Title: Rattus norvegicus Galm (Galactose mutarotase)

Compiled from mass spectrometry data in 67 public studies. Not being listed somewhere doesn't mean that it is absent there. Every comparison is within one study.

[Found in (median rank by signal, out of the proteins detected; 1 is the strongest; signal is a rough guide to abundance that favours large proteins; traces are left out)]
- kidney [rank 310 of 4000 (6 studies, 230 to 600)]
- urine [rank 260 of 1900 (1 study)]
- kidney tubules [rank 600 of 5900 (1 study)]
- trigeminal ganglion [rank 600 of 4800 (1 study)]
- cerebellar white matter [rank 680 of 4900 (1 study)]
- cochlea [rank 540 of 2000 (1 study)]
- liver [rank 710 of 3000 (14 studies, middle half 630 to 820)]
- cerebellum molecular layer [rank 980 of 5100 (1 study)]
- submandibular gland [rank 1100 of 4700 (1 study)]
- NR8383 cells [rank 1100 of 3700 (2 studies, 930 to 1200)]
- bronchoalveolar lavage fluid [rank 630 of 1100 (1 study)]
- primary hepatocytes [rank 900 of 2200 (1 study)]
- glomerulus [rank 1500 of 6200 (1 study)]
- ovary [rank 1000 of 2400 (1 study)]
- spinal cord [rank 1600 of 5500 (4 studies, 970 to 2600)]
- lung [rank 1600 of 5100 (3 studies, 1300 to 1700)]
- NR8383 macrophages [rank 840 of 1300 (1 study)]
- heart left ventricle [rank 1500 of 3300 (2 studies, 650 to 2400)]
- testis [rank 1700 of 4200 (2 studies, 1300 to 2100)]
- cerebral cortex [rank 1700 of 3900 (1 study)]
- right atrium [rank 2200 of 5700 (1 study)]
- left atrium [rank 2200 of 5600 (1 study)]
- left ventricle [rank 2200 of 5400 (1 study)]
- thymus [rank 1900 of 3800 (1 study)]
- right ventricle [rank 2200 of 5300 (1 study)]
- RCS cells [rank 1800 of 3400 (1 study)]
- lateral septum [rank 1900 of 3800 (1 study)]
- heart [rank 2100 of 4500 (6 studies, 1600 to 2700)]
- heart primordium [rank 2700 of 7200 (1 study)]
- skeletal muscle [rank 1900 of 3400 (1 study)]
- brain [rank 2000 of 3700 (4 studies, 1600 to 2400)]
- Sertoli cells [rank 2300 of 4400 (1 study)]
- bone marrow mesenchymal stromal cells [rank 3100 of 7300 (1 study)]
- medial prefrontal cortex [rank 2500 of 4500 (1 study)]
- frontal cortex [rank 2800 of 5800 (2 studies, 2300 to 3400)]
- hippocampus [rank 2600 of 4800 (7 studies, 1400 to 3700)]
- spermatids [rank 2500 of 4200 (1 study)]
- primitive heart tube [rank 3300 of 7100 (1 study)]
- cardiomyocytes [rank 2900 of 5500 (1 study)]
- spermatocytes [rank 2600 of 4300 (1 study)]
- neurointermediate lobe of pituitary [rank 3400 of 7400 (2 studies, 2800 to 4100)]
- PC12 cells [rank 2600 of 3900 (1 study)]

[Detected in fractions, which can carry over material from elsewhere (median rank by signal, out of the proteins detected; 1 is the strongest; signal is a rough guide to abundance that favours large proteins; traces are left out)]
- juxtamedullary renal cortex, depleted of abundant proteins [rank 91 of 1500 (1 study)]
- outer renal cortex, depleted of abundant proteins [rank 96 of 1500 (1 study)]

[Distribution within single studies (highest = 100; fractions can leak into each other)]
- kidney 100, liver 37, lung 8, skeletal muscle 7, down to spleen 4
- kidney 100, lung 12, skeletal muscle 6, testis 6

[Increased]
- angiotumoroid (tumor cells plus microvascular fragments) vs microvascular fragment spheroid, in angiotumoroids of primary rat breast tumor cells co-cultured with adipose-derived microvascular fragments in low-attachment culture vs spheroids of rat adipose-derived microvascular fragments grown in low-attachment culture: 1.7× (n=4)
- 7-day myotubes vs undifferentiated myoblasts, in membrane-enriched fraction of rat L6 myoblast cell line differentiated into myotubes: 1.8× (n=3)

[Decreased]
- bile acid diet (1% w/w, 10 days) vs control diet, in colonic epithelial cells isolated from male Wistar Munich rats: 1.7× (n=5)
- ATG5 knockout vs wild type, in rat PC12 cells (total cell lysate): 2.4× (n=3)

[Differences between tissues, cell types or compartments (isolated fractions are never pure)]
- brain vs liver, in Rattus norvegicus: 2.5× lower (n=3)
- defect callus with scaffold vs contralateral bone, non-diabetic rats, 21 days, in femoral bone tissue of rats: 1.4× higher (n=4)
- kidney vs lung, in Rattus norvegicus: 13× higher (n=8, technical repeats)
- kidney vs liver, in Rattus norvegicus: 1.9× higher (n=3)
- tubules vs glomeruli, after ex vivo perifusion, in Rattus norvegicus: 5.1× higher (n=3)
- liver vs brain, in Rattus norvegicus: 5.7× higher (n=8, technical repeats)
- lung vs kidney, in Rattus norvegicus: 9.3× lower (n=4)
- skeletal muscle vs liver, both fresh frozen, in Rattus norvegicus: 6.7× lower (n=4)
- leg muscle vs kidney, in Rattus norvegicus: 15× lower (n=4)
- testis vs liver, both fresh frozen, in Rattus norvegicus: 5.2× lower (n=4)
- testis vs kidney, in Rattus norvegicus: 16× lower (n=4)
- testis vs liver, in Rattus norvegicus: 3.2× lower (n=3)